## Proximity partners of the transcription factor FOXB2 by BioID in cultured human cells

FOXB2 is a little-studied forkhead box transcription factor that activates Wnt signalling. To find proteins near it in cells, FOXB2 was fused to the promiscuous biotin ligase BirA*, which tags neighbouring proteins with biotin. The tagged proteins were captured on streptavidin beads and compared with captures from cells expressing BirA* alone.

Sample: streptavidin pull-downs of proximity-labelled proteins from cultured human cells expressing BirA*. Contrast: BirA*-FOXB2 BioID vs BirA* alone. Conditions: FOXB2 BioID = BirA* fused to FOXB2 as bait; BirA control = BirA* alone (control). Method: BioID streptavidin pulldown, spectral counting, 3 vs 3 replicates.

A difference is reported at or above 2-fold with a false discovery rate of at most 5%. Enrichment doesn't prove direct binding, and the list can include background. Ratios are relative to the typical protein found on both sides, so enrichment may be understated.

Of 538 proteins tested, 8 were enriched.

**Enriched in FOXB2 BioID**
* FOXB2 Forkhead box protein B2; 110-fold, 3/3 agree, q=0.03
* TOP2A DNA topoisomerase 2-alpha; 10-fold, 3/3 agree, q=0.01

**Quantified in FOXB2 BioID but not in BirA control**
* YAP1 Transcriptional coactivator YAP1; 3/3 replicates
* RBM14/RBM4 RNA-binding protein 14; 3/3 replicates
* ZNF503 Zinc finger protein 503; 3/3 replicates
* ZNF703 Zinc finger protein 703; 3/3 replicates
* TPX2 Targeting protein for Xklp2; 3/3 replicates
* ESS2 Splicing factor ESS-2 homolog; 3/3 replicates

FOXB2 tops the list because the bait biotinylates itself. Most of the other enriched proteins are nuclear transcriptional co-regulators or RNA-binding factors, such as YAP1, ZNF503, ZNF703 and RBM14. Free BirA* spreads through the cytoplasm, so cytoplasmic proteins tend to be lower with the nuclear FOXB2 bait; this reflects where the bait sits rather than lost interactions.